Tb927.6.640, ApaH-like phosphatase ALPH1 in Trypanosoma brucei

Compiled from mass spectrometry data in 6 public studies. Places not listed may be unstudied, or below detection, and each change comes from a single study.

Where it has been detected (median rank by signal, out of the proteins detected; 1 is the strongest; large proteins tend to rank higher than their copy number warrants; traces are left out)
• bloodstream form — rank 770 of 3900 (1 study)
• cultured cells — rank 930 of 3700 (4 studies, 780 to 1500)

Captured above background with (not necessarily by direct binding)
• streptavidin pull-downs from procyclic Trypanosoma brucei cells | ALPH1-TurboID (endogenous) vs parental cells without TurboID | quantified only in ALPH1 endogenous (n=2)
• streptavidin pull-downs from procyclic Trypanosoma brucei cells | CMGC kinase-TurboID vs parental cells without TurboID | quantified only in CMGC kinase bait (n=3)
• mNeonGreen-trap pull-downs from cryomilled procyclic Trypanosoma brucei cells | XRNA-mNeonGreen pull-down vs untagged wild-type cells | 20× (n=4)